Urine metabolites of conventionally colonized versus germ-free Swiss Webster mice

Male Swiss Webster mice carrying a complete conventional gut microbiota were compared with germ-free mice of the same strain. Urine was profiled by matching small molecules to a library of authentic standards. Many host urinary compounds come from bacterial breakdown of diet and are then modified by the host, for example by liver oxidation or glucuronidation.

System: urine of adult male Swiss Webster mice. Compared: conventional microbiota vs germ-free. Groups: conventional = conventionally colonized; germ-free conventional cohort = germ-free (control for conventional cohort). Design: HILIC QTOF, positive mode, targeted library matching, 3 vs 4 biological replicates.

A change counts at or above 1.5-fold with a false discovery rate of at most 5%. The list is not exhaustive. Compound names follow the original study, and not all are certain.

Of 74 compounds tested, 11 were higher and 14 lower in “conventional” than in “germ-free conventional cohort”.

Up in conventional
metabolite,fold,same direction in
5-Hydroxyindole,260-fold,3/3
Trimethylamine N-oxide,23-fold,3/3
p-Cresol glucuronide,21-fold,3/3
"1,5,6,7-Tetrahydro-4H-indol-4-one or 2-Phenylacetamide or N-Benzylformamide",6.3-fold,3/3
Riboflavin,2.9-fold,3/3
Allo-isoleucine or Isoleucine,2.7-fold,3/3
N-Amidinoaspartic acid,2.5-fold,3/3
Histidine,2-fold,3/3
Betaine,1.9-fold,3/3
2-Aminophenol,1.7-fold,3/3
Cytosine,1.6-fold,3/3

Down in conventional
compound,fold,same direction in
Cadaverine,7.4-fold,3/3
Homoarginine,3.9-fold,3/3
Ophthalmic acid,3.1-fold,3/3
Raffinose,2.7-fold,3/3
Tricarballylic acid,2.4-fold,3/3
Glycerophosphocholine,2.1-fold,3/3
Thiamine,2-fold,3/3
5-Methoxyindole-3-acetic acid,2-fold,3/3
Agmatine,1.9-fold,3/3
Leucine or Norleucine,1.8-fold,3/3
Glycine,1.7-fold,3/3
1-Methylguanidine,1.7-fold,3/3
Deoxycarnitine,1.7-fold,3/3
Glucosamine,1.5-fold,3/3

Trimethylamine N-oxide, p-cresol glucuronide and 5-hydroxyindole rise sharply with colonization. All three derive from bacterial metabolism of choline, tyrosine and 5-hydroxytryptophan, with the first two being host-modified forms.